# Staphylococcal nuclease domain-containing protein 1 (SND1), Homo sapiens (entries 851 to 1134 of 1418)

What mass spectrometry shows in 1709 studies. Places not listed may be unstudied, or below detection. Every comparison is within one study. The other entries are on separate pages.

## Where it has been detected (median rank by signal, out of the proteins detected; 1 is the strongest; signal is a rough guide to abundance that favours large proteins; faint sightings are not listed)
* bile; rank 810 of 2000 (2 studies, 700 to 920)
* muscle-tendon tissue; rank 990 of 3000 (1 study)
* trigeminal ganglion; rank 900 of 2300 (1 study)
* sural nerve; rank 570 of 920 (1 study)
* temporal artery; rank 1200 of 4200 (1 study)
* tear fluid and conjunctival cells; rank 640 of 1100 (1 study)
* bronchoalveolar lavage fluid; rank 1100 of 3200 (2 studies, 900 to 1300)
* follicular fluid; rank 610 of 980 (1 study)
* infrarenal aorta; rank 950 of 2300 (1 study)
* left ventricle; rank 1400 of 5000 (5 studies, 820 to 2200)
* middle temporal gyrus; rank 1100 of 3200 (1 study)
* germinal vesicle oocytes; rank 1500 of 6000 (1 study)
* iPSC-derived neural stem cells (Homo sapiens with Zika virus); rank 780 of 1500 (1 study)
* interventricular septum; rank 1500 of 5400 (1 study)
* gingival crevicular fluid; rank 600 of 880 (1 study)
* skeletal muscle; rank 1100 of 3000 (9 studies, middle half 1000 to 1400)
* occipital artery; rank 1300 of 4200 (1 study)
* sensorimotor cortex; rank 1200 of 3200 (1 study)
* dorsolateral prefrontal cortex; rank 1100 of 2800 (1 study)
* blood plasma; rank 720 of 1100 (2 studies, 640 to 790)
* urine; rank 1000 of 2300 (1 study)
* myocardium; rank 1200 of 2800 (1 study)
* blood; rank 1300 of 3400 (1 study)
* 3D intestinal model; rank 730 of 1100 (1 study)
* surgical drain fluid; rank 930 of 1700 (1 study)
* HCT-15 cells; rank 1700 of 5900 (2 studies, 580 to 2900)
* intervertebral disc (Homo sapiens with Mycobacterium tuberculosis); rank 850 of 1400 (1 study)
* air-liquid interface bronchial epithelial cultures (Homo sapiens with Rhinovirus C); rank 1000 of 1900 (1 study)
* appendix; rank 1000 of 2000 (1 study)
* amygdala; rank 960 of 1700 (1 study)
* medulla oblongata; rank 1300 of 2900 (1 study)
* 3D intestinal model (Homo sapiens with Entamoeba histolytica); rank 850 of 1200 (1 study)
* sputum; rank 1200 of 2200 (2 studies, 880 to 1500)
* anterior lens capsule; rank 1900 of 5500 (1 study)
* occipital cortex; rank 1600 of 3800 (1 study)
* temporal lobe; rank 1600 of 3800 (1 study)
* skeletal muscle fibers; rank 1300 of 2400 (3 studies, 670 to 2200)
* parietal cortex; rank 1600 of 3700 (1 study)
* left ventricle myocardium; rank 1500 of 2800 (1 study)
* type 1 skeletal muscle fibers; rank 1200 of 1900 (1 study)
* type 2 skeletal muscle fibers; rank 1200 of 1900 (1 study)
* motor cortex; rank 1800 of 3000 (1 study)
* anus; rank 1800 of 2600 (1 study)

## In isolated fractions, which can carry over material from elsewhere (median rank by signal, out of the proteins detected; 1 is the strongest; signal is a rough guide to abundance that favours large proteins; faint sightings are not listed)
* SW1353 cells, ribosomes; rank 6 of 360 (1 study)
* K562 cells, NP-40-soluble fraction; rank 24 of 5400 (1 study)
* JEG-3 cells, extracellular vesicles; rank 18 of 1600 (1 study)
* SK-BR-3 cells, membranes; rank 23 of 2500 (1 study)
* fibroblasts, organelles (Homo sapiens with Murine respirovirus); rank 59 of 6700 (1 study)
* fibroblasts, organelles; rank 59 of 6700 (1 study)
* DOK cells, migrasomes; rank 36 of 2300 (1 study)
* PC-3 cells, membranes; rank 52 of 4600 (1 study)
* K562 cells, lysosomal insoluble fraction; rank 53 of 3600 (1 study)
* Huh7 cells, cytoplasm; rank 78 of 5700 (1 study)
* MOLM-13 cells, mitochondria; rank 49 of 2100 (1 study)
* pancreatic cancer cell lines, culture medium; rank 86 of 4100 (1 study)
* Huh7 cells, culture medium; rank 53 of 1400 (1 study)
* Jurkat cells, nucleus; rank 62 of 1900 (1 study)
* metastatic melanoma tissue, extracellular vesicles; rank 110 of 6000 (1 study)
* kidney organoids, cellular fraction; rank 94 of 4100 (1 study)
* liver, microsomes; rank 92 of 3800 (1 study)
* MDS-L cells, nucleus; rank 73 of 2400 (1 study)
* MEG-01 cells, secretome; rank 73 of 2300 (1 study)
* iPSC-derived cortical neurons, insoluble fraction; rank 89 of 3200 (1 study)
* HEK293 cells, nucleoplasm; rank 100 of 3700 (2 studies, 97 to 100)
* HEK293 cells, soluble fraction; rank 120 of 4300 (1 study)
* HepG2 cells, mitochondria; rank 77 of 1700 (1 study)
* cancer-associated fibroblasts, culture medium; rank 120 of 4100 (1 study)
* cancer-associated myofibroblasts, culture medium; rank 62 of 1000 (1 study)
* retinal pigment epithelium, mitochondria-enriched fraction; rank 130 of 4100 (1 study)
* glioblastoma cells, mitochondria-associated membranes; rank 170 of 7500 (1 study)
* lung cancer cell lines, culture medium; rank 130 of 4100 (1 study)
* fibroblasts, nucleus; rank 170 of 6600 (1 study)
* JEG-3 cells, extracellular vesicles (Homo sapiens with Zika virus); rank 84 of 1600 (1 study)
* fibroblasts, nucleus (Homo sapiens with Murine respirovirus); rank 170 of 6600 (1 study)
* OMM2.5 cells, extracellular vesicles; rank 84 of 1600 (1 study)
* MDA-MB-231 cells, membranes; rank 140 of 4300 (1 study)
* primary NK cells, extracellular vesicles; rank 89 of 1700 (1 study)
* SH-SY5Y cells, mitochondria; rank 120 of 3000 (1 study)
* liver, low-speed pellet; rank 130 of 3600 (1 study)
* U937 cells, culture medium; rank 100 of 2100 (1 study)
* colorectal cancer cell lines, culture medium; rank 150 of 4100 (1 study)
* HAP1 cells, nucleus; rank 120 of 2400 (1 study)
* Huh7 cells, nucleus; rank 160 of 4200 (1 study)
* HEK293F cells, sucrose cushion pellet; rank 110 of 2000 (1 study)
* SH-SY5Y cells, cell surface; rank 120 of 2300 (1 study)
* K562 cells, lysosomes; rank 160 of 3700 (1 study)
* IGR37 cells, insoluble secretome fraction; rank 53 of 420 (1 study)
* SiHa cells, cytoplasm; rank 120 of 2200 (1 study)
* engineered vascular tissue, ECM-enriched extract (guanidine); rank 240 of 7800 (1 study)
* vascular smooth muscle cells, extracellular matrix; rank 59 of 480 (1 study)
* L363 cells, cell surface; rank 150 of 3000 (1 study)
* trophectoderm stem cells, nanovesicles; rank 130 of 2100 (1 study)
* substantia nigra pars compacta, neuromelanin granules; rank 96 of 1200 (1 study)
* MCF-7 cells, extracellular vesicles; rank 130 of 2100 (3 studies, 91 to 160)
* foreskin fibroblasts, cytoplasm; rank 220 of 5900 (1 study)
* HEK293T cells, FUS droplets; rank 140 of 2400 (1 study)
* engineered vascular tissue, soluble extract; rank 260 of 8100 (1 study)
* MIA PaCa-2 cells, membranes; rank 140 of 2300 (1 study)
* kidney organoids, extracellular matrix; rank 170 of 3500 (1 study)
* IMR-90 cells, lysosomes; rank 110 of 1300 (1 study)
* U2OS cells, mitochondria; rank 140 of 2100 (1 study)
* MHCC97L cells, extracellular vesicles; rank 120 of 1500 (1 study)
* iPSC-derived cardiac fibroblast matrix, decellularized extracellular matrix; rank 240 of 5700 (1 study)
* fibroblasts, mitochondria; rank 150 of 2300 (1 study)
* platelets, secretome; rank 140 of 1900 (1 study)
* RPE1 cells, chromatin; rank 220 of 4600 (1 study)
* MDA-MB-231 cells, sheddome supernatant; rank 150 of 2100 (1 study)
* Ewing sarcoma xenograft tumors, plasma membrane (Homo sapiens with Mus musculus); rank 140 of 1800 (1 study)
* Huh7 cells, polysomes; rank 100 of 990 (1 study)
* DiFi cells, extracellular nanoparticles; rank 120 of 1300 (1 study)
* virions (Human betaherpesvirus 5 with Homo sapiens); rank 160 of 2300 (2 studies, 140 to 180)
* MIHA cells, extracellular vesicles; rank 140 of 1800 (1 study)
* pancreatic stellate cells, culture medium; rank 160 of 2100 (1 study)
* prostate cancer cells, culture medium; rank 220 of 3600 (2 studies, 140 to 300)
* HNSCC cell lines, culture medium; rank 200 of 3000 (1 study)
* HCT116 cells, nucleus; rank 210 of 3100 (4 studies, 79 to 330)
* HEK293 cells, mitochondria; rank 200 of 2900 (7 studies, 130 to 420)
* MDA-MB-231 cells, nucleus; rank 260 of 4600 (1 study)
* MDA-MB-468 cells, culture medium; rank 190 of 2400 (1 study)
* OE21 cells, culture medium; rank 130 of 1200 (1 study)
* HL-60 cells, SMA-resistant membranes; rank 140 of 1400 (1 study)
* PNT2 cells, membranes; rank 210 of 3000 (1 study)
* plasma cells, cell surface; rank 230 of 3500 (1 study)
* MHCCLM3 cells, extracellular vesicles; rank 150 of 1500 (1 study)
* brain microvascular endothelial cells, culture medium; rank 160 of 1700 (1 study)
* HUVEC, culture medium; rank 220 of 3100 (1 study)
* Huh7 cells, polysomes (Homo sapiens with Zika virus); rank 120 of 960 (1 study)
* BEAS-2B cells, nucleus; rank 240 of 3600 (1 study)
* HEK293 cells, chromatin; rank 270 of 4500 (1 study)
* Huh7 cells, polysomes (Homo sapiens with Poliovirus); rank 130 of 990 (1 study)
* MDA-MB-231 cells, culture medium; rank 210 of 2700 (3 studies, 180 to 380)
* BxPC-3 cells, extracellular vesicles; rank 250 of 3600 (2 studies, 120 to 380)
* HCC4018 cells, culture medium; rank 160 of 1500 (1 study)
* virions (Zaire ebolavirus with Homo sapiens); rank 240 of 3300 (1 study)
* skin fibroblasts, extracellular vesicles; rank 97 of 520 (1 study)
* HCT116 cells, cytoplasm; rank 230 of 3000 (2 studies, 130 to 340)
* K562 cells, extracellular vesicles; rank 180 of 1700 (2 studies, 160 to 200)
* HEK293F cells, microsomes; rank 260 of 3500 (1 study)
* HEK293 cells, nucleus; rank 150 of 1200 (1 study)
* LNCaP cells, extracellular vesicles; rank 270 of 3800 (1 study)
* brain microvascular endothelial cells, extracellular vesicles; rank 170 of 1500 (3 studies, 74 to 380)
* SUIT-2 cells, culture medium; rank 200 of 1900 (1 study)
* BxPC-3 cells, extracellular vesicles (Homo sapiens with Rattus norvegicus); rank 140 of 960 (1 study)
* Jurkat cells, extracellular vesicles; rank 250 of 3100 (2 studies, 220 to 280)
* H522 cells, culture medium; rank 160 of 1300 (1 study)
* MOLM-14 cells, extracellular vesicles; rank 240 of 2800 (1 study)
* angular gyrus, sarkosyl-insoluble fraction; rank 390 of 7500 (1 study)
* KBM-7 cells, chromatin; rank 260 of 3200 (1 study)
* cerebral cortex, synaptoneurosomes; rank 340 of 5400 (1 study)
* IMR-90 cells, insoluble fraction; rank 390 of 7300 (1 study)
* adipocytes, mitochondria; rank 200 of 2000 (1 study)
* rhabdomyosarcoma cells, membranes; rank 310 of 4500 (1 study)
* vascular smooth muscle cells, extracellular vesicles; rank 220 of 2300 (2 studies, 160 to 280)
* glioblastoma cells, culture medium; rank 220 of 2300 (2 studies, 180 to 260)
* RKO cells, culture medium; rank 220 of 2200 (1 study)
* HIPEC cells, extracellular vesicles (Homo sapiens with Human betaherpesvirus 5); rank 220 of 2300 (1 study)
* A549 cells, early endosomes (Homo sapiens with Influenza A virus); rank 400 of 7400 (1 study)
* NGP cells, plasma membrane; rank 350 of 5500 (1 study)
* HBEC34-KT cells, culture medium; rank 170 of 1400 (1 study)
* HEK293F cells, cytoplasm; rank 360 of 5700 (1 study)
* HEK293T cells, gel filtration complex fractions; rank 190 of 1500 (1 study)
* pancreatic cancer cell lines, nucleus; rank 250 of 2800 (1 study)
* HEK293 cells, Sarkosyl-soluble fraction; rank 280 of 3300 (1 study)
* SW480 cells, extracellular vesicles; rank 220 of 2000 (1 study)
* COLO 205 cells, extracellular vesicles; rank 220 of 2100 (1 study)
* A549 cells, nucleus; rank 190 of 1500 (1 study)
* HCT116 cells, membranes; rank 270 of 3100 (2 studies, 240 to 310)
* HEK293 cells, cytosol; rank 240 of 2200 (2 studies, 210 to 260)
* KE-37 cells, centrosomes; rank 280 of 3000 (1 study)
* RPMI 8226 cells, cell surface; rank 280 of 2900 (2 studies, 270 to 290)
* pancreatic ductal adenocarcinoma cells, secretome; rank 290 of 3100 (1 study)
* MCF7 cells, nucleus; rank 170 of 980 (1 study)
* iPSC-derived astrocytes, extracellular vesicles (Homo sapiens with JC polyomavirus); rank 320 of 3600 (1 study)
* seminal plasma, extracellular vesicles; rank 260 of 2200 (1 study)
* HEK293T cells, polyG inclusions; rank 120 of 520 (1 study)
* BJ fibroblasts, protein aggregates; rank 220 of 1500 (1 study)
* LoVo cells, extracellular vesicles; rank 250 of 2000 (1 study)
* LN-308 cells, culture medium; rank 180 of 1100 (1 study)
* pancreatic cancer stem cells, culture medium; rank 210 of 1400 (1 study)
* KM12L4a cells, culture medium; rank 300 of 2700 (1 study)
* fibroblasts, virions (human cytomegalovirus with Homo sapiens); rank 110 of 400 (1 study)
* PC-3 cells, extracellular vesicles; rank 280 of 2300 (2 studies, 220 to 330)
* HEK293T cells, microsomes; rank 460 of 6400 (1 study)
* iPSC-derived astrocytes, extracellular vesicles; rank 350 of 3600 (1 study)
* umbilical vein endothelial cells, mitochondria; rank 320 of 2900 (1 study)
* HIPEC cells, extracellular vesicles; rank 280 of 2200 (1 study)
* pancreatic cancer cells, culture medium; rank 220 of 1300 (1 study)
* HCT116 cells, mitochondria; rank 310 of 2700 (1 study)
* naive pluripotent stem cells, chromatin; rank 450 of 5600 (1 study)
* Kelly cells, plasma membrane; rank 350 of 3400 (1 study)
* HT-29 cells, extracellular vesicles; rank 290 of 2300 (1 study)
* MRC-5 cells, membranes; rank 320 of 2800 (1 study)
* REH cells, nucleus; rank 230 of 1400 (1 study)
* endothelial cells, soluble fraction; rank 140 of 530 (1 study)
* MM.1S cells, cell surface; rank 330 of 2900 (1 study)
* pancreatic cancer cell lines, cell surface; rank 370 of 3600 (1 study)
* MT-2 cells, culture medium (Homo sapiens with human T-lymphotropic virus 1); rank 180 of 830 (1 study)
* stomach, ultrafiltrate below 10 kDa; rank 260 of 1700 (1 study)
* appendix, lysosome-enriched fraction; rank 290 of 2100 (1 study)
* BEAS-2B cells, cytoplasm; rank 390 of 3800 (1 study)
* Huh7 cells, polysomes (Homo sapiens with Dengue virus); rank 190 of 880 (1 study)
* breast, extracellular matrix; rank 150 of 540 (1 study)
* A549 cells, culture medium; rank 350 of 2900 (2 studies, 320 to 380)
* HEK293T cells, lysosomes; rank 350 of 2700 (1 study)
* COLO 205 cells, culture medium; rank 310 of 2200 (1 study)
* coronary artery endothelial cells, nucleus; rank 230 of 1200 (1 study)
* AMO-1 cells, cell surface; rank 340 of 2600 (3 studies, 79 to 800)
* H1299 cells, nuclear inclusions; rank 390 of 3300 (1 study)
* trophectoderm stem cells, extracellular vesicles; rank 320 of 2300 (1 study)
* Capan-2 cells, culture medium; rank 160 of 560 (1 study)
* cerebral cortex, microvessels; rank 540 of 6100 (1 study)
* KG-1a cells, SMA-resistant membranes; rank 360 of 2700 (1 study)
* 16HBE14o- cells, extracellular vesicles; rank 240 of 1200 (1 study)
* HL-60 cells, nucleus; rank 280 of 1600 (2 studies, 15 to 540)
* ARH-77 cells, cell surface; rank 350 of 2500 (1 study)
* A549 cells, late endosomes (Homo sapiens with Influenza A virus); rank 600 of 7200 (1 study)
* HEK293T cells, culture medium; rank 280 of 1600 (1 study)
* Caco-2 cells, membranes; rank 370 of 2600 (1 study)
* fibroblasts, mitochondria-enriched membranes; rank 400 of 3100 (1 study)
* MCF7 cells, cytosol; rank 210 of 810 (1 study)
* T128 cells, cell surface; rank 380 of 2800 (1 study)
* BxPC-3 cells, culture medium; rank 370 of 2600 (1 study)
* HT-29 cells, culture medium; rank 340 of 2200 (1 study)
* NCI-H2081 cells, culture medium; rank 280 of 1400 (1 study)
* HUVEC, extracellular matrix deposit; rank 310 of 1700 (1 study)
* HPDE cells, culture medium; rank 330 of 2000 (1 study)
* THP-1 macrophages, culture medium; rank 260 of 1200 (1 study)
* NCI-H358 cells in decellularized lung scaffold, extracellular matrix extract (Homo sapiens with Rattus norvegicus); rank 410 of 3000 (1 study)
* myotubes, culture medium; rank 390 of 2500 (1 study)
* spinal cord, synaptoneurosomes; rank 580 of 5500 (1 study)
* bronchial epithelial cells, mucus; rank 500 of 4000 (1 study)
* U2OS cells, nucleus; rank 380 of 2300 (2 studies, 290 to 480)
* iPSC-derived motor neurons, synaptosomes; rank 460 of 3300 (1 study)
* U2OS cells, SDS-insoluble fraction; rank 250 of 1000 (1 study)
* omentum, extracellular matrix; rank 220 of 730 (1 study)
* fibroblasts, culture medium; rank 330 of 1700 (1 study)
* MIA PaCa-2 cells, culture medium; rank 410 of 2600 (2 studies, 390 to 430)
* HEK293T cells, REEP5-positive ER membrane vesicles; rank 490 of 3700 (1 study)
* EBV B lymphoblastoid cells, cell surface; rank 430 of 2700 (1 study)
* HAP1 cells, mitochondria; rank 430 of 2700 (1 study)
* KU812 cells, RNA-binding proteome; rank 310 of 1400 (1 study)
* H1975 cells, culture medium; rank 290 of 1200 (1 study)
* NCCIT cells, membranes; rank 490 of 3400 (1 study)
* breast fibroblasts, extracellular vesicles; rank 280 of 1100 (1 study)
* blood plasma, depleted of abundant proteins; rank 360 of 1800 (4 studies, 93 to 1300)
* apoptotic bodies, extracellular vesicles; rank 400 of 2200 (1 study)
* nasal epithelial cells, mucus; rank 530 of 4000 (1 study)
* HCT116 cells, extracellular vesicles; rank 360 of 1800 (1 study)
* H1703 cells, culture medium; rank 280 of 1100 (1 study)
* SK-N-BE(2)-C cells, plasma membrane; rank 600 of 4900 (1 study)
* 3D bone model, culture medium; rank 410 of 2300 (1 study)
* IMR-90 cells, soluble fraction; rank 720 of 7100 (1 study)
* BLaER1 cells, chromatin; rank 600 of 4800 (1 study)
* fibroblasts, cytosol; rank 680 of 6100 (1 study)
* angular gyrus, Sarkosyl-soluble fraction; rank 560 of 4000 (1 study)
* MDA-MB-231 cells, cytosol; rank 580 of 4200 (1 study)
* Jurkat cells, SMA-resistant membranes; rank 340 of 1500 (1 study)
* AsPC-1 cells, culture medium; rank 330 of 1300 (1 study)
* fibroblasts, cytosol (Homo sapiens with Murine respirovirus); rank 700 of 5900 (1 study)
* Expi293F cells, extracellular vesicles; rank 490 of 2900 (1 study)
* RPE1 cells, DNA-protein cross-links; rank 430 of 2200 (1 study)
* HEK293T cells, extracellular vesicles; rank 440 of 2300 (4 studies, 330 to 590)
* HEK293T cells, mitochondria; rank 480 of 2800 (2 studies, 420 to 550)
* myeloma plasma cells, cell surface; rank 410 of 2000 (1 study)
* 16HBE14o- cells, microvesicles; rank 570 of 3800 (1 study)
* NLF cells, plasma membrane; rank 610 of 4300 (1 study)
* PANC-1 cells, extracellular vesicles; rank 460 of 2500 (1 study)
* ASC52telo cells, extracellular vesicles; rank 580 of 3700 (1 study)
* HCT116 cells, culture medium; rank 460 of 2400 (2 studies, 460 to 470)
* LoVo cells, culture medium; rank 440 of 2100 (1 study)
* induced pluripotent stem cells, mitochondria-enriched membranes; rank 550 of 3300 (1 study)
* C-33 A cells, cytoplasm; rank 460 of 2300 (1 study)
* breast adipose tissue, extracellular vesicles; rank 460 of 2300 (1 study)
* LAPC-4 cells, extracellular vesicles; rank 730 of 5600 (1 study)
* HD-MB03 cells, nucleus; rank 460 of 2200 (1 study)
* placenta, extracellular matrix; rank 330 of 1100 (1 study)
* Caco-2 cells, extracellular vesicles; rank 400 of 1700 (1 study)
* U2OS cells, microtubule-enriched residue; rank 530 of 2800 (1 study)
* keratinocytes, culture medium; rank 400 of 1600 (1 study)
* N/TERT keratinocytes, cell surface; rank 540 of 2800 (1 study)
* myoblasts, membranes; rank 570 of 3000 (1 study)
* BV-173 cells, cell surface; rank 520 of 2500 (1 study)
* pancreatic stellate cells, cell surface; rank 440 of 1800 (1 study)
* skin, cellular extract; rank 400 of 1500 (1 study)